B4galt7 (Beta-1,4-galactosyltransferase), Rattus norvegicus

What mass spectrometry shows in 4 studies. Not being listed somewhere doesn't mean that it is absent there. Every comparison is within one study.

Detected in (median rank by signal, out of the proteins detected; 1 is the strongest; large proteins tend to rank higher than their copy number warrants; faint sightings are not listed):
bone marrow mesenchymal stromal cells  rank 2300 of 7300 (1 study)
submandibular gland  rank 1900 of 4700 (1 study)
INS-1E cells  rank 6700 of 10000 (1 study)

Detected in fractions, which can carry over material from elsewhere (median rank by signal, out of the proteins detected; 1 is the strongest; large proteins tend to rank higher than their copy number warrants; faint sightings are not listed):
L6 myoblasts, membranes  rank 1800 of 6200 (1 study)

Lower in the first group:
7-day myotubes vs undifferentiated myoblasts [membrane-enriched fraction of rat L6 myoblast cell line differentiated into myotubes]: 1.5× (n=3)

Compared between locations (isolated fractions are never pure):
membrane fraction vs total lysate [Rattus norvegicus INS-1E cells]: 2.3× higher (n=3)